Title: Plasma metabolites of calorie-restricted versus ad libitum-fed rhesus macaques on long-term antiretroviral therapy after SIV infection (negative mode)

Rhesus macaques on either a 30% calorie-restricted or an unrestricted diet were infected with SIVmac239 and, from day 28, treated with tenofovir disoproxil, emtricitabine and dolutegravir to suppress the virus. Plasma taken after about 11 months of therapy was compared between the two diet groups by reversed-phase LC-MS in negative mode. The groups consist of different animals.

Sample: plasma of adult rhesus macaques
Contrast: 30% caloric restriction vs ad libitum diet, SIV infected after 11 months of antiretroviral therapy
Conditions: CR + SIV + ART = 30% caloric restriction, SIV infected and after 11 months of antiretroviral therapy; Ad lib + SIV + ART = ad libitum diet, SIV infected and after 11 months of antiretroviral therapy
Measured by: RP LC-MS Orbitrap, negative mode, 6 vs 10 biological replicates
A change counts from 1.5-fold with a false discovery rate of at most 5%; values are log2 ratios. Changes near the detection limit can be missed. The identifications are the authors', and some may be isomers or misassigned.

Of 55 compounds tested, 4 were higher and 5 lower in “CR + SIV + ART” than in “Ad lib + SIV + ART”.

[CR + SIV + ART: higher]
metabolite,log2 ratio,same direction in
Cholic acid,+4.3,5/6
Glycocholic acid,+3.5,5/6
Pyruvic acid,+0.8,6/6
Fumaric acid,+0.8,6/6

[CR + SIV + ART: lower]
molecule,log2 ratio,same direction in
Docosahexaenoic acid,-1.5,6/6
2-Aminoadipic acid,-1.4,6/6
Ribose 1-phosphate or Ribulose 5-phosphate or Ribose 5-phosphate,-0.9,6/6
5-Hydroxyindoleacetic acid,-0.7,6/6
N-Formylanthranilic acid,-0.7,6/6

Cholic acid and glycocholic acid are many-fold higher in the calorie-restricted animals, together with smaller rises in the energy metabolites pyruvate and fumarate. Plasma bile acids swing widely with the timing of the last meal, so differences in feeding schedule between the diet groups may contribute to the bile acid shift. Docosahexaenoic acid is lower under restriction.